Title: Os01g0559600 – Os01g0559600 protein, Oryza sativa

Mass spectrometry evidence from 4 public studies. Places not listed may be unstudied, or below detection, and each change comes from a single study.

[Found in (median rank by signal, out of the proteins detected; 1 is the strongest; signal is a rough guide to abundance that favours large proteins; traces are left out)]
• leaf: no. 2100 of 8200 (2 studies, 1500 to 2600)
• shoot: no. 2200 of 4300 (1 study)
• shoot (Oryza sativa with Rhizoctonia solani): no. 2500 of 4300 (1 study)
• seedling: no. 2700 of 4200 (1 study)